Title: Homo sapiens IGLV4-69 – Immunoglobulin lambda variable 4-69

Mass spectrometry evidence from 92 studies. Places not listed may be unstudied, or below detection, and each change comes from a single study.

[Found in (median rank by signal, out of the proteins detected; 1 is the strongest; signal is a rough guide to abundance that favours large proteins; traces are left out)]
nasal secretions  #160 of 1400 (1 study)
follicular fluid  #190 of 980 (1 study)
blood serum  #180 of 420 (12 studies, middle half 170 to 210)
blood plasma  #180 of 400 (31 studies, middle half 140 to 240)
synovial fluid  #220 of 490 (1 study)
bronchoalveolar lavage fluid (Homo sapiens with Severe acute respiratory syndrome coronavirus 2)  #300 of 720 (1 study)
cerebrospinal fluid  #390 of 1000 (8 studies, middle half 160 to 530)
amniotic fluid  #550 of 1800 (1 study)
tumor interstitial fluid  #650 of 2200 (1 study)
urine  #660 of 2200 (3 studies, 430 to 940)
bronchoalveolar lavage fluid  #420 of 910 (3 studies, 190 to 600)
thoracic aorta  #1300 of 6800 (1 study)
intervertebral disc  #630 of 1400 (1 study)
colorectal tumor  #1700 of 10000 (1 study)
uterine fluid  #960 of 2400 (1 study)
tear fluid  #980 of 2100 (4 studies, 220 to 1500)
ocular surface  #930 of 1600 (1 study)
colon goblet cells  #2100 of 6800 (1 study)
ovarian tumor  #2500 of 8900 (1 study)
metastatic pancreatic ductal adenocarcinoma tumor  #2600 of 7000 (1 study)
colon  #2400 of 5600 (2 studies)
breast  #2500 of 5900 (1 study)
head and neck squamous cell carcinoma tumor  #3400 of 9200 (1 study)
breast tumor  #3000 of 6700 (1 study)
lung  #4400 of 9800 (2 studies, 2700 to 6100)
liver metastasis  #4200 of 7000 (1 study)
pleura  #3800 of 5500 (1 study)
medulloblastoma  #4600 of 8200 (1 study)
medulloblastoma tumor  #4700 of 8300 (1 study)

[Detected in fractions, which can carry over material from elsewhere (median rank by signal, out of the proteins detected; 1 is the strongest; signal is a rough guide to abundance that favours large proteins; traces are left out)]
ascites, extracellular vesicles  #220 of 2900 (1 study)
blood serum, extracellular vesicles (Homo sapiens with Mycobacterium tuberculosis)  #90 of 390 (1 study)
urine, extracellular vesicles  #250 of 2800 (2 studies, 220 to 270)
blood serum, extracellular vesicles  #92 of 370 (1 study)
ascites, soluble fraction  #110 of 380 (1 study)
blood plasma, extracellular vesicles  #210 of 810 (4 studies, 100 to 260)
saliva, extracellular vesicles  #270 of 1100 (1 study)
cerebrospinal fluid, bead-enriched fraction  #420 of 1500 (1 study)

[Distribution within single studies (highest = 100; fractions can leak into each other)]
fractions of blood plasma: whole 100, extracellular vesicles 62

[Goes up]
serum from mothers in a mother-infant cohort | 3 months postpartum vs third trimester of pregnancy | 1.7× (n=22)
serum from infants in a mother-infant cohort | 12 months of age vs 3 months of age | 2.4× (n=22)
left ventricular myocardium of adult women | non-peripartum cardiomyopathy vs healthy donors | 2.9× (n=4)
tissue-engineered human veins | reconditioning with whole blood vs decellularized | 6.4× (n=15)

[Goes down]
large extracellular vesicles isolated from blood plasma of healthy adults | 7 days storage vs immediate processing, citrate tube | 5.9× (n=3)

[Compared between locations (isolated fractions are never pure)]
Homo sapiens ascites | EV-rich SEC fraction vs bulk protein SEC fraction | 7.9× lower (n=12)
Homo sapiens blood plasma | extracellular vesicles vs neat plasma | 2.2× higher (n=2, technical repeats)